== rplY (Large ribosomal subunit protein bL25), Proteus mirabilis ==

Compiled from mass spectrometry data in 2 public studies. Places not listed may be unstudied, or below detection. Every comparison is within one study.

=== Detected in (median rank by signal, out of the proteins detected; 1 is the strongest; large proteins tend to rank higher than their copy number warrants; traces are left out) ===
cultured cells: #98 of 1700 (1 study)
biofilm (Proteus mirabilis with Enterococcus faecalis): #580 of 5000 (1 study)
biofilm (Proteus mirabilis with Escherichia coli with Enterococcus faecalis): #1500 of 5700 (1 study)
biofilm (Proteus mirabilis with Escherichia coli): #1700 of 5300 (1 study)